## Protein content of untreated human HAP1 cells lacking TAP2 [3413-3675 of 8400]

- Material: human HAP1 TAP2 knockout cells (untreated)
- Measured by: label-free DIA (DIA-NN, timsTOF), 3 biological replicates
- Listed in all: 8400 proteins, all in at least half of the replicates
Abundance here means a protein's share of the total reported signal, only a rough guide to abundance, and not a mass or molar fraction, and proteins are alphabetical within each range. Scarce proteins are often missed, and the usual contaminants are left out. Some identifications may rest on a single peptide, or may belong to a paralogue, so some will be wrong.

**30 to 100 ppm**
- AAR2
- ACP2
- ACSS2
- AEBP2
- AKAP1
- ALG3
- AP1S2
- APP
- ARAP1
- ARFIP1
- ARHGAP1
- ARHGAP18
- ARIH2
- ARL6IP4
- ASPSCR1
- ATF7IP
- ATG16L1
- ATN1
- ATP6V0A1
- ATR
- ATXN2
- B3GAT3
- BCAR1
- BCKDHA
- BRK1
- BRPF3
- BUB1
- C5orf22
- CDCA2
- CDCA5
- CDK5RAP1
- CDK8
- CHD7
- CHTF18
- CLPTM1L
- CLSPN
- CLU
- CNOT11
- COA6
- COPRS
- COPS7B
- COQ6
- CPNE7
- CRLF3
- CSNK1G3
- CTDP1
- CUX1
- DCAF1
- DCTN6
- DDB2
- DDI1
- DHODH
- DIP2B
- DNAJC13
- DUS3L
- DUSP3
- DYNLT3
- EIF1AD
- ELMOD2
- EML3
- EP300
- ERC1
- ERCC3
- ERI3
- FBXW9
- FLYWCH2
- FOCAD
- GAA
- GAN
- GBE1
- GCAT
- GDAP2
- GDPD1
- GEMIN6
- GFPT2
- GLTP
- GMDS
- GPC1
- GRAMD1C
- GTF2H2
- GTF2H3
- GUK1
- HAPLN3
- HAUS4
- HECTD3
- HOOK3
- HOXB4
- HS1BP3
- HSD17B8
- ILK
- INTS6
- INTS8
- IQCB1
- IQGAP2
- ITM2C
- ITPR3
- JTB
- KATNB1
- KDM2B
- KDM5C
- KDSR
- KIF14
- KIF16B
- KIN
- LEMD3
- LIMD1
- LMAN2L
- LRCH2
- LRP1
- LSM12
- LYPLAL1
- LZIC
- MAP3K20
- MEA1
- MEAF6
- MED12
- MED4
- MFF
- MFN2
- MGME1
- MIA3
- MLLT1
- MMGT1
- MORC3
- MRPL1
- MRPL20
- MRPL22
- MRPL37
- MRPL47
- MRPS12
- MTERF3
- MTMR1
- MYO10
- MYO6
- NAF1
- NAXE
- NBAS
- NCOR1
- NDUFA12
- NDUFS5
- NEK7
- NELFB
- NGLY1
- NOA1
- NOL7
- NOL8
- NPEPL1
- NR2F6
- NSUN6
- NT5C3A
- NUMB
- OGDHL
- PALD1
- PARVB
- PATL1
- PCID2
- PCYOX1L
- PDLIM7
- PDS5B
- PEX5
- PGGT1B
- PM20D2
- POLG
- PPIE
- PPIL3
- PPP4R3B
- PREPL
- PSME4
- PSRC1
- PTDSS1
- PTGR3
- PTP4A1
- PURB
- QSOX2
- RAB11FIP1
- RAB23
- RAB29
- RAB33B
- RAB3B
- RAB3D
- RAD1
- RBBP9
- RBFOX2
- RBM38
- RCCD1
- RDH13
- RECQL4
- REL
- RETSAT
- REXO2
- RMND1
- RNF114
- RNF181
- RNF213
- RPAIN
- RPUSD2
- SAP130
- SCAMP3
- SCLY
- SDSL
- SERPINB1
- SFXN4
- SH3GLB1
- SIRT1
- SLC37A4
- SMAP
- SMG1
- SMURF1
- SNX9
- SPC24
- SPR
- STAG1
- STK24
- STRN3
- STRN4
- SUDS3
- SYNJ2BP
- TACC1
- TADA3
- TAPBP
- TBC1D23
- TBC1D9B
- TDP2
- TIMM21
- TMED1
- TMEM11
- TMEM201
- TMEM209
- TPMT
- TRAPPC8
- TRIM26
- TRIM9
- TRIP11
- TTC38
- TTC5
- TUT4
- UACA
- UBAP1
- URGCP
- USF2
- USP22
- USP24
- UTP23
- VCPIP1
- VKORC1L1
- VMP1
- VPS16
- VPS39
- VPS53
- VPS72
- WDR73
- WIPF3
- XPO4
- XRCC4
- YJU2
- ZC3HAV1L
- ZFAND6
- ZFPL1
- ZMIZ2
- ZMYND8
- ZNF195
- ZNF330
- ZWILCH